**Cupriavidus metallidurans Putative heat shock protein (HslJ-like) (Rmet_2713) [Q1LJU0]**

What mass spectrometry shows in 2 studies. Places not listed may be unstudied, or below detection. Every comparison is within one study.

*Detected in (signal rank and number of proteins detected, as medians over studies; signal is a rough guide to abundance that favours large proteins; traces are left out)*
• cultured cells	#810 of 1900 (2 studies, 410 to 1200)

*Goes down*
• copper ions (3 days) vs untreated [Cupriavidus metallidurans CH34 cells in mineral water]: 2.2x (n=3)
• copper ions (4 days) vs untreated [Cupriavidus metallidurans CH34 cells in mineral water]: 2.6x (n=3)